Dynamin-related GTPase (CHLRE_05g245950v5) in Chlamydomonas reinhardtii

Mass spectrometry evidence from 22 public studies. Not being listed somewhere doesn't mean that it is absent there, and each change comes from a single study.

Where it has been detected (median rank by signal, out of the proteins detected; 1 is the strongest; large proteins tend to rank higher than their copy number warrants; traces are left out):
- cultured cells: #500 of 2600 (18 studies, middle half 350 to 660)

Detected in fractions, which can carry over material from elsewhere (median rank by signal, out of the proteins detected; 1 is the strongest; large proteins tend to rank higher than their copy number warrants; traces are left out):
- cultured cells, nucleus: #130 of 460 (1 study)
- cultured cells, extracellular vesicles: #250 of 1400 (1 study)
- cultured cells, membranes: #320 of 1800 (1 study)
- cultured cells, thylakoids: #460 of 2200 (1 study)